## Homo sapiens PSMD4 (26S proteasome non-ATPase regulatory subunit 4) (entries 1 to 254 of 1017)

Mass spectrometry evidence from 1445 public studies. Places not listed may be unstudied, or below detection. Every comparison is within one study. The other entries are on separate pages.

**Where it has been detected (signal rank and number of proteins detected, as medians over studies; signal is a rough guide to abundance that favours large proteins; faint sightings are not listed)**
* IMR-90 cells; no. 250 of 7500 (1 study)
* BT40 cells; no. 230 of 4600 (1 study)
* OECM-1 cells; no. 380 of 6700 (1 study)
* iPSC-derived midbrain progenitor cells; no. 430 of 6700 (1 study)
* OV81.2 cells; no. 460 of 7200 (1 study)
* telencephalic organoids; no. 420 of 5900 (1 study)
* iPSC-derived dopaminergic neurons; no. 510 of 8800 (1 study)
* OPM-2 cells; no. 500 of 8100 (1 study)
* prostate cancer organoids; no. 460 of 7100 (1 study)
* NT2 cells; no. 430 of 6100 (2 studies, 380 to 490)
* MD55A3 cells; no. 490 of 7700 (1 study)
* neurons; no. 420 of 5800 (1 study)
* esophageal epithelium; no. 290 of 2500 (1 study)
* double-positive cells; no. 440 of 5800 (1 study)
* LP-1 cells; no. 540 of 8100 (1 study)
* 1321N1 cells; no. 640 of 11000 (1 study)
* LS180 cells; no. 650 of 11000 (1 study)
* HCT-15 cells; no. 480 of 5900 (2 studies, 220 to 740)
* JJN-3 cells; no. 580 of 8400 (1 study)
* aortic smooth muscle cells; no. 470 of 5300 (1 study)
* MFM223 and MDA-MB-231 cells; no. 540 of 6900 (1 study)
* jejunal enteroids; no. 540 of 6700 (1 study)
* SU-DIPGXIII cells; no. 340 of 2600 (1 study)
* GP2d cells; no. 520 of 6200 (1 study)
* OVCAR-3 cells; no. 590 of 7300 (3 studies, 450 to 740)
* HEK293 Flp-In cells; no. 640 of 8400 (1 study)
* cerebral organoids; no. 530 of 5700 (8 studies, middle half 380 to 680)
* cultured breast cell line; no. 590 of 6900 (1 study)
* NCI-H929 cells; no. 650 of 8500 (1 study)
* 293T cells (Homo sapiens with Severe acute respiratory syndrome coronavirus 2); no. 620 of 7600 (1 study)
* A549-ACE2 cells (Homo sapiens with Severe acute respiratory syndrome-related coronavirus); no. 540 of 5700 (1 study)
* NT2-D1 cells; no. 500 of 4800 (1 study)
* HUVEC-CS cells; no. 560 of 5900 (1 study)
* fibroblasts (Homo sapiens with human cytomegalovirus); no. 590 of 6600 (1 study)
* hTERT RPE-1 cells; no. 610 of 7100 (3 studies, 520 to 620)
* U251 cells; no. 540 of 5400 (3 studies, 390 to 1100)
* trophectoderm-like cells; no. 680 of 8600 (1 study)
* H9 embryonic stem cells; no. 500 of 4600 (1 study)
* NCH82 cells; no. 380 of 2600 (1 study)
* Ewing sarcoma cells; no. 640 of 7300 (1 study)
* COR-L24 cells; no. 700 of 8500 (1 study)
* skin organoid epidermis; no. 640 of 7100 (1 study)
* HBEC3-KT cells; no. 520 of 4600 (1 study)
* EGI-1 cells; no. 590 of 5800 (1 study)
* SK-N-SH cells (Homo sapiens with Severe acute respiratory syndrome coronavirus 2); no. 530 of 4600 (1 study)
* HMEC-1 cells; no. 450 of 3300 (1 study)
* MCF7 and T47D cells; no. 680 of 7400 (1 study)
* Panc-1 cells; no. 590 of 5600 (8 studies, middle half 510 to 640)
* lymphoma cell lines; no. 760 of 9100 (1 study)
* 143B cells; no. 530 of 4500 (1 study)
* Flp-In 293 cells; no. 700 of 7700 (1 study)
* SU.86.86 cells; no. 710 of 7900 (1 study)
* TT cells; no. 720 of 8100 (1 study)
* SCC61 cells; no. 460 of 3300 (1 study)
* SKOV3-IP1 cells; no. 640 of 6300 (1 study)
* SK-N-BE(2) cells; no. 650 of 6600 (2 studies, 410 to 900)
* A2780 cells; no. 700 of 7300 (3 studies, 630 to 1300)
* hCMEC/D3 cells; no. 600 of 5500 (2 studies, 360 to 850)
* epithelial cells; no. 440 of 2900 (1 study)
* HUVEC; no. 640 of 6000 (7 studies, 390 to 1500)
* KBM-7 cells; no. 720 of 7500 (1 study)
* SK-N-BE(2)-C cells; no. 570 of 4700 (1 study)
* HGEK-16 gingival keratinocytes (Homo sapiens with Aggregatibacter aphrophilus with Aggregatibacter actinomycetemcomitans); no. 480 of 3300 (1 study)
* SW48 cells; no. 480 of 3400 (1 study)
* stem cell-derived cerebral organoids; no. 620 of 5600 (1 study)
* 2-cell embryo; no. 660 of 6100 (1 study)
* JHOC-5 cells; no. 700 of 6900 (2 studies, 600 to 790)
* HGEK-16 gingival keratinocytes (Homo sapiens with Aggregatibacter actinomycetemcomitans); no. 480 of 3300 (1 study)
* microglia; no. 720 of 7200 (1 study)
* patient-derived glioblastoma cells; no. 540 of 4100 (1 study)
* lentoid bodies; no. 790 of 8700 (1 study)
* neural progenitor cells; no. 650 of 5700 (5 studies, 430 to 1000)
* Huh7 cells (Homo sapiens with Severe acute respiratory syndrome coronavirus 2); no. 650 of 5900 (2 studies, 470 to 840)
* choroid plexus organoids; no. 680 of 6300 (1 study)
* IGROV1 cells; no. 620 of 5200 (1 study)
* hESC-derived organoids; no. 730 of 7200 (1 study)
* SCC13 cells; no. 570 of 4400 (1 study)
* SK-HEP-1 cells; no. 520 of 3600 (1 study)
* naive pluripotent stem cells; no. 570 of 4300 (1 study)
* SNU-475 cells; no. 280 of 1000 (1 study)
* HGEK-16 gingival keratinocytes; no. 480 of 3100 (1 study)
* EBC-1 cells; no. 610 of 5000 (2 studies, 340 to 880)
* HGEK-16 gingival keratinocytes (Homo sapiens with Aggregatibacter aphrophilus); no. 500 of 3300 (1 study)
* hematopoietic stem cells; no. 510 of 3500 (1 study)
* H1792 cells; no. 470 of 2900 (1 study)
* 293T cells; no. 640 of 5400 (2 studies, 630 to 650)
* Hep3B2.1-7 cells; no. 720 of 6600 (1 study)
* dental pulp stem cells; no. 580 of 4400 (1 study)
* EA.hy926 cells; no. 790 of 7900 (2 studies, 620 to 950)
* DAOY cells; no. 680 of 5900 (2 studies, 490 to 880)
* SQ20B cells; no. 510 of 3200 (1 study)
* testis; no. 680 of 5700 (1 study)
* cholangiocytes; no. 780 of 7500 (1 study)
* MCF10A cells; no. 610 of 4500 (10 studies, middle half 540 to 900)
* SNU-C5 cells (Homo sapiens with Escherichia coli); no. 870 of 9100 (1 study)
* prostate cancer cells; no. 770 of 7100 (3 studies, 420 to 1100)
* luminal progenitor cells; no. 700 of 5800 (1 study)
* SNU-C5 cells; no. 820 of 8000 (1 study)
* ES-2 cells; no. 640 of 4800 (1 study)
* iPSC-derived cortical neurons; no. 680 of 5500 (2 studies, 480 to 890)
* brainstem organoids; no. 510 of 3000 (1 study)
* SK-MEL-28 cells; no. 780 of 7000 (2 studies, 730 to 820)
* retinal pigment epithelium; no. 780 of 7100 (1 study)
* bone marrow reticulocytes; no. 390 of 1700 (1 study)
* SK-MEL-147 cells; no. 830 of 8000 (1 study)
* MUTZ-3 cells; no. 600 of 4200 (1 study)
* dermal microvascular endothelial cells; no. 770 of 6700 (2 studies, 760 to 770)
* SH-SY5Y cells; no. 790 of 7100 (15 studies, middle half 710 to 1000)
* MOLT-4 cells; no. 700 of 5600 (2 studies, 530 to 870)
* SEM cells; no. 850 of 8100 (1 study)
* blastocyst; no. 710 of 5800 (1 study)
* NIH:OVCAR-3 cells; no. 660 of 4900 (1 study)
* K562 cells; no. 730 of 5900 (23 studies, middle half 550 to 1100)
* HEK293T cells; no. 660 of 4900 (49 studies, middle half 550 to 1000)
* brain organoids (Homo sapiens with Oropouche virus); no. 680 of 5200 (1 study)
* HEK293T cells (Homo sapiens with Severe acute respiratory syndrome coronavirus 2); no. 680 of 5200 (1 study)
* H1975 cells; no. 520 of 3000 (1 study)
* LX-2 cells; no. 810 of 7300 (2 studies, 480 to 1100)
* iPSC-derived midbrain dopaminergic neurons; no. 780 of 6800 (2 studies, 720 to 840)
* A549-hACE2 cells; no. 780 of 6700 (1 study)
* HT-1080 cells; no. 680 of 5000 (5 studies, 260 to 1000)
* CD4+CCR6+ T cells; no. 670 of 5000 (1 study)
* NALM-6 cells; no. 860 of 8100 (1 study)
* SW1990 cells; no. 800 of 7000 (1 study)
* kidney tubular epithelial cells; no. 920 of 9200 (1 study)
* iPSC-derived podocytes; no. 560 of 3400 (1 study)
* SUM159PT cells; no. 720 of 5600 (6 studies, 630 to 2200)
* RPMI-8226 cells; no. 680 of 4900 (3 studies, 630 to 940)
* iPSC-derived myoblasts; no. 730 of 5700 (1 study)
* hTERT-BJ-5ta fibroblasts; no. 470 of 2300 (1 study)
* iPSC-derived astrocytes; no. 800 of 6800 (4 studies, 480 to 3400)
* LOUCY cells; no. 590 of 3600 (1 study)
* WM239A cells; no. 820 of 7200 (1 study)
* induced pluripotent stem cells; no. 820 of 7000 (20 studies, middle half 680 to 1200)
* QBI-293 cells; no. 820 of 7000 (1 study)
* patient-derived tumoroids; no. 800 of 6600 (1 study)
* HMC3 cells; no. 880 of 8100 (2 studies, 660 to 1100)
* BLM cells; no. 860 of 7700 (1 study)
* A549-hACE2 cells (Homo sapiens with Severe acute respiratory syndrome coronavirus 2); no. 800 of 6700 (1 study)
* A375R cells; no. 740 of 5600 (1 study)
* cortical organoids; no. 680 of 4800 (5 studies, 590 to 1200)
* A375 cells; no. 750 of 5800 (15 studies, middle half 670 to 930)
* HT-29 cells; no. 840 of 7100 (6 studies, 570 to 1800)
* iPSC-derived cardiomyocyte differentiation culture; no. 660 of 4400 (1 study)
* Patu-T cells; no. 520 of 2800 (1 study)
* AC16 cells (Homo sapiens with Severe acute respiratory syndrome coronavirus 2); no. 660 of 4400 (1 study)
* neuroepithelial stem cells; no. 570 of 3200 (1 study)
* DLD-1 cells; no. 620 of 3800 (9 studies, middle half 590 to 700)
* bone marrow stromal stem cells; no. 610 of 3700 (1 study)
* chorionic villus; no. 260 of 680 (1 study)
* A549 cells (Homo sapiens with Influenza B virus); no. 740 of 5300 (1 study)
* MDA-MB-231-LM2 cells; no. 760 of 5600 (1 study)
* NCI-H1568 cells; no. 860 of 7200 (1 study)
* BJ-5ta cells; no. 820 of 6400 (1 study)
* meibomian gland carcinoma cells; no. 620 of 3800 (1 study)
* trophoblast stem cells; no. 740 of 5200 (2 studies, 550 to 930)
* HK-2 cells (Homo sapiens with Severe acute respiratory syndrome coronavirus 2); no. 670 of 4300 (1 study)
* Caco-2 cells (Homo sapiens with Severe acute respiratory syndrome coronavirus 2); no. 730 of 5100 (4 studies, 680 to 1100)
* midbrain organoids; no. 680 of 4400 (2 studies, 430 to 920)
* MNT-1 cells; no. 780 of 5800 (2 studies, 300 to 1300)
* neural stem cells; no. 940 of 8400 (2 studies, 880 to 1000)
* SK-BR-3 cells; no. 770 of 5600 (3 studies, 540 to 970)
* CD34+ hematopoietic stem/progenitor cells; no. 860 of 7000 (1 study)
* RKO cells; no. 750 of 5200 (9 studies, middle half 690 to 940)
* RD cells; no. 910 of 7700 (2 studies, 630 to 1200)
* PEER cells; no. 600 of 3400 (1 study)
* NCI-H1650 cells; no. 600 of 3300 (1 study)
* A431 cells; no. 810 of 6200 (4 studies, 520 to 890)
* THP-1 macrophages; no. 720 of 4800 (10 studies, middle half 570 to 870)
* Expi293F cells; no. 610 of 3400 (1 study)
* MV4-11 cells; no. 830 of 6300 (6 studies, 600 to 1500)
* HAP1 cells; no. 880 of 7000 (12 studies, middle half 680 to 1200)
* SW480 cells; no. 840 of 6500 (9 studies, middle half 630 to 900)
* CHLA-266 cells; no. 550 of 2700 (1 study)
* pericytes (Homo sapiens with Severe acute respiratory syndrome coronavirus 2); no. 850 of 6500 (1 study)
* ovarian clear cell carcinoma cells; no. 830 of 6100 (1 study)
* articular chondrocytes; no. 900 of 7200 (1 study)
* RPTEC/TERT1 cells; no. 610 of 3300 (2 studies, 440 to 790)
* AC16 cells; no. 850 of 6500 (2 studies, 850 to 860)
* 1BR3-hTERT cells; no. 910 of 7400 (1 study)
* CD4+ T cells; no. 760 of 5200 (4 studies, 610 to 3100)
* Ramos cells; no. 720 of 4500 (5 studies, 460 to 1800)
* endothelial colony forming cells; no. 980 of 8300 (1 study)
* Huh7 cells; no. 870 of 6500 (14 studies, middle half 740 to 1100)
* pheochromocytoma cells; no. 650 of 3600 (1 study)
* Caco-2 cells; no. 750 of 4900 (6 studies, 640 to 910)
* kidney endothelial cells; no. 990 of 8500 (1 study)
* CCRF-CEM cells; no. 650 of 3600 (1 study)
* olfactory neuroepithelial cells; no. 580 of 2900 (1 study)
* SK-N-SH cells (Homo sapiens with West Nile virus); no. 610 of 3200 (1 study)
* ACHN cells; no. 630 of 3400 (1 study)
* BT-20 cells; no. 840 of 6000 (2 studies, 780 to 910)
* Calu-3 cells (Homo sapiens with Severe acute respiratory syndrome coronavirus 2); no. 940 of 7400 (4 studies, 870 to 1500)
* Caki-2 cells; no. 500 of 2100 (2 studies, 460 to 530)
* OE19 cells; no. 620 of 3200 (1 study)
* differentiated neurons; no. 620 of 3200 (1 study)
* PANC-1 and stellate cell co-culture; no. 510 of 2200 (1 study)
* IMR-32 cells; no. 620 of 3200 (1 study)
* dermal lymphatic endothelial cells; no. 750 of 4600 (1 study)
* JeKo-1 cells; no. 820 of 5500 (1 study)
* LN-18 cells; no. 520 of 2300 (1 study)
* A549 cells; no. 870 of 6200 (30 studies, middle half 630 to 1000)
* MDA-MB-468 cells; no. 860 of 6200 (4 studies, 600 to 1200)
* iPSC-derived neuronal cells; no. 960 of 7600 (1 study)
* Huh7 xenograft tumor (Homo sapiens with Mus musculus); no. 730 of 4400 (1 study)
* HFFF2 cells (Homo sapiens with Human betaherpesvirus 5); no. 910 of 6800 (1 study)
* HEK293 cells; no. 800 of 5300 (54 studies, middle half 630 to 1000)
* T24 cells; no. 730 of 4400 (4 studies, 600 to 990)
* nasal epithelium ALI culture; no. 730 of 4300 (1 study)
* HCT116 cells; no. 790 of 5100 (34 studies, middle half 590 to 940)
* KYSE-270 cells; no. 1000 of 8300 (1 study)
* embryonic stem cells; no. 940 of 7100 (6 studies, 340 to 1600)
* neuroblastoma cells; no. 540 of 2300 (2 studies, 290 to 780)
* synovial fibroblasts; no. 710 of 4100 (2 studies, 320 to 1100)
* JSQ-3 cells; no. 640 of 3300 (1 study)
* A549-ACE2 cells (Homo sapiens with Severe acute respiratory syndrome coronavirus 2); no. 850 of 5700 (3 studies, 480 to 1400)
* sperm; no. 650 of 3300 (8 studies, middle half 510 to 1100)
* neural stem cell spheroids; no. 580 of 2600 (1 study)
* NCI-H1975 cells; no. 840 of 5500 (2 studies, 770 to 900)
* T-REx-293 cells; no. 950 of 7100 (2 studies, 820 to 1100)
* lung endothelial cells; no. 1000 of 8500 (1 study)
* stratum corneum; no. 670 of 3500 (1 study)
* ABC-1 cells; no. 660 of 3300 (1 study)
* nasal epithelium ALI culture (Homo sapiens with Severe acute respiratory syndrome coronavirus 2); no. 750 of 4300 (1 study)
* NCI-H660 cells; no. 1100 of 9500 (1 study)
* P12-ICHIKAWA cells; no. 660 of 3300 (1 study)
* pericytes (Homo sapiens with Human immunodeficiency virus 1 with Severe acute respiratory syndrome coronavirus 2); no. 920 of 6500 (1 study)
* H1944 cells; no. 590 of 2700 (1 study)
* red blood cells; no. 290 of 650 (6 studies, 130 to 630)
* MOLT-16 cells; no. 670 of 3400 (1 study)
* BeWo b30 cells; no. 730 of 4000 (1 study)
* A549-ACE2 cells; no. 870 of 5700 (3 studies, 480 to 1500)
* gastric cancer cell lines; no. 1000 of 7500 (1 study)
* reticulocytes; no. 390 of 1200 (1 study)
* cardiac endothelial cells; no. 1100 of 8400 (1 study)
* H460 cells; no. 800 of 4800 (2 studies, 420 to 1200)
* SW1463 cells; no. 1100 of 8600 (1 study)
* THP-1 cells (Homo sapiens with Mycobacterium marinum); no. 640 of 3100 (1 study)
* brain endothelial cells; no. 1100 of 8500 (1 study)
* H1299 cells; no. 990 of 7300 (3 studies, 770 to 1300)
* iPSC-derived neurons; no. 950 of 6800 (6 studies, 800 to 3000)
* HCA2 fibroblasts; no. 520 of 2000 (1 study)
* TIG-3 cells; no. 950 of 6700 (1 study)
* T2 cells; no. 800 of 4700 (1 study)
* T47D cells; no. 760 of 4300 (8 studies, middle half 570 to 1000)
* VL-17A cells; no. 910 of 6100 (1 study)
* SNU-423 cells; no. 950 of 6600 (1 study)
* HPB-ALL cells; no. 660 of 3200 (1 study)
* astrocytes (Homo sapiens with Severe acute respiratory syndrome coronavirus 2); no. 870 of 5600 (1 study)
* astrocytes (Homo sapiens with Human immunodeficiency virus 1 with Severe acute respiratory syndrome coronavirus 2); no. 870 of 5600 (1 study)
* OCI-AML2 cells; no. 850 of 5200 (2 studies, 700 to 1000)
* NCI-H2030 cells; no. 880 of 5600 (2 studies, 670 to 1100)
* B cells; no. 630 of 2900 (3 studies, 490 to 2500)
* myoblasts (Homo sapiens with Zika virus); no. 680 of 3300 (1 study)